farl-11 (FAR (Factor ARrest) Like), Caenorhabditis elegans [A0A1D3PCL0]

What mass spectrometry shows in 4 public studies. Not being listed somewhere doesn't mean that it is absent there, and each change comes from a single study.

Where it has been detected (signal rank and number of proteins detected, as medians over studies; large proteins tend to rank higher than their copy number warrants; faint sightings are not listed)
young adult [rank 2900 of 5400 (1 study)]

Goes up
insoluble protein aggregates from Caenorhabditis elegans | day 6 vs day 0, wild type | 1.6x (n=3)

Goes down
soluble fraction of lysate from non-synchronized hsp-17 deletion Caenorhabditis elegans heated at 37 °C | added Hsp17 vs no added chaperone | 1.6x (n=4)

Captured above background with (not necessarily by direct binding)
streptavidin pull-downs of biotinylated proteins from whole Caenorhabditis elegans animals | DAF-16::TurboID pull-down vs control line pull-down, wild-type background | quantified only in DAF-16 wild type (n=3)
antiserum co-immunoprecipitations from lysate of mixed-stage Caenorhabditis elegans worms | Hsp16.2 pull-down vs pre-immune serum control, at 20 °C | quantified only in Hsp16.2 20 °C (n=3)